**Rattus norvegicus Chitobiosyldiphosphodolichol beta-mannosyltransferase (Alg1)**

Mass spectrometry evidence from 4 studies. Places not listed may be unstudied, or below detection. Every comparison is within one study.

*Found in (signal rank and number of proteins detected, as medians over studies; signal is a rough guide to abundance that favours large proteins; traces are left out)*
  cultured neuronal cells	#3600 of 6300 (1 study)
  INS-1E cells	#5000 of 10000 (1 study)
  neurointermediate lobe of pituitary	#4400 of 7000 (1 study)

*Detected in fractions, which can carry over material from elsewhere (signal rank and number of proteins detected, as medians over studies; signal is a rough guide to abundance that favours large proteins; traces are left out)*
  INS-1E cells, membranes	#2600 of 9300 (1 study)

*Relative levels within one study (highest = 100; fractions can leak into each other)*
  fractions of INS-1E cells: membranes 100, whole 35, nucleus 17

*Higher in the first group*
  angiotumoroid (tumor cells plus microvascular fragments) vs microvascular fragment spheroid [angiotumoroids of primary rat breast tumor cells co-cultured with adipose-derived microvascular fragments in low-attachment culture vs spheroids of rat adipose-derived microvascular fragments grown in low-attachment culture]: 2.2-fold (n=4)

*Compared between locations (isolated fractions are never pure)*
  membrane fraction vs total lysate [Rattus norvegicus INS-1E cells]: 2.3-fold higher (n=3)
  nucleus vs total lysate [Rattus norvegicus INS-1E cells]: 2-fold lower (n=3)